# iolU (scyllo-inositol 2-dehydrogenase (NADP(+)) IolU) in Bacillus subtilis

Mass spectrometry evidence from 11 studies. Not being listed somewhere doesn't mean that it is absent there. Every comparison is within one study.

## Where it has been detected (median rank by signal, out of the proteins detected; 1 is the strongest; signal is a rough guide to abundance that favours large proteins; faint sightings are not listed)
• pellicle biofilm [no. 660 of 2500 (1 study)]
• cultured cells [no. 670 of 1700 (7 studies, 520 to 950)]
• spores and germinating cells [no. 640 of 1500 (1 study)]
• spores [no. 780 of 1300 (1 study)]

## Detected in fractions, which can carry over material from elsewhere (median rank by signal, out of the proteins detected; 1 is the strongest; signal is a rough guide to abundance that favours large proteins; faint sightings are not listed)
• cultured cells, soluble fraction [no. 370 of 1700 (1 study)]

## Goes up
• 3% ethanol (60 min) vs untreated [Bacillus subtilis PY79 wild-type cells]: 1.9-fold (n=3)
• 3% ethanol (60 min) vs untreated, in stressosome deletion strain [Bacillus subtilis PY79 cells with clean deletion of rsbRA-rsbS and all other stressosome components]: 2.1-fold (n=3)
• 3% ethanol (60 min) vs untreated, in rsbRA/rsbS stop-codon strain [Bacillus subtilis PY79 cells with stop codons in rsbRA and rsbS and deletion of other stressosome components]: 1.8-fold (n=3)
• 20 h vs 8 h of biofilm growth [pellicle biofilm of Bacillus subtilis NCIB 3610]: 1.5-fold (n=3)
• 32 h vs 8 h of biofilm growth [pellicle biofilm of Bacillus subtilis NCIB 3610]: 1.7-fold (n=3)

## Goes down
• subtilin-induced IsaA production (2 h) vs non-induced [cytosolic fraction of Bacillus subtilis 168 carrying pRAG3::isaA grown in LB medium]: quantified only in non-induced (n=3)